**Sus scrofa ADAM28 (ADAM metallopeptidase domain 28) [A0A287AU30]**

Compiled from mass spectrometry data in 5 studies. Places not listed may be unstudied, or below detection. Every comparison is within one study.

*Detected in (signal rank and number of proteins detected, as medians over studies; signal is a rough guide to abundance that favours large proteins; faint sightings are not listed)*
- sperm  #560 of 1700 (1 study)
- stomach fundus  #900 of 2400 (1 study)

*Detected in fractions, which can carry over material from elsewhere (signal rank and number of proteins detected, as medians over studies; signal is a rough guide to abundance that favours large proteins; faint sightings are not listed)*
- seminal plasma, extracellular vesicles  #130 of 1700 (3 studies, 65 to 280)